Meranzin

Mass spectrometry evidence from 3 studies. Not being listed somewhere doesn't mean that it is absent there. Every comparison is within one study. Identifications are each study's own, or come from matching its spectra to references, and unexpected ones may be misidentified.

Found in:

• fruit peel (Citrus paradisi); 1 study
• fruit peel (Citrus x paradisi); 1 study
• fruit pulp (Citrus x sinensis); 1 study
• fruit peel (Citrus x sinensis); 1 study